**Eukaryotic translation initiation factor 3 subunit L (CTHT_0026930), Chaetomium thermophilum**

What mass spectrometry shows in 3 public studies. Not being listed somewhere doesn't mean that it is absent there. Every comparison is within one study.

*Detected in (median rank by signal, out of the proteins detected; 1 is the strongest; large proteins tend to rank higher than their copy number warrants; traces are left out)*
cultured cells — #410 of 5000 (1 study)
mycelium — #980 of 3700 (1 study)

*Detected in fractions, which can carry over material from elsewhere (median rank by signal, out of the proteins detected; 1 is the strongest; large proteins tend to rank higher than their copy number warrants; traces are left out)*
cultured cells, high-molecular-weight SEC fractions — #150 of 3000 (1 study)